Glycine max GLYMA_14G195000 – Asparagine synthetase [glutamine-hydrolyzing] [I1MBC5]

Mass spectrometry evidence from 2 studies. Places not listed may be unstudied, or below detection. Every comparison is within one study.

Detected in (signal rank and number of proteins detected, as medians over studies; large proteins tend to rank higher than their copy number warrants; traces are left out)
- root | rank 110 of 5500 (1 study)
- radicle | rank 110 of 3100 (1 study)

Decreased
- radicles of germinating soybean seeds; 50 mM CaCl2 vs water: 1.9-fold (n=3)
- roots including hypocotyl of 4-day-old soybean seedlings, cultivar Enrei; flooding (2 days) vs non-flooded, in wild type: 2.1-fold (n=3)
- roots including hypocotyl of 4-day-old soybean seedlings, flooding-tolerant mutant line; flooding (2 days) vs non-flooded, in mutant line: 2.1-fold (n=3)